## XP_005674521.2 MICOS complex subunit MIC26, Sus scrofa

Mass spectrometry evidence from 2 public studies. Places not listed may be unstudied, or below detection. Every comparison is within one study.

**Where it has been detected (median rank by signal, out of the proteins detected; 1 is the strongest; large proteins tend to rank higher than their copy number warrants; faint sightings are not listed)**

* heart: #490 of 1300 (2 studies, 330 to 650)
* skeletal muscle: #890 of 1400 (1 study)
* skeletal muscle (thigh): #1200 of 1700 (1 study)

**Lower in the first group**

* DMD exon 52 deletion vs wild type, younger than 1 week — skeletal muscle of domestic pigs — 1.7x (n=4)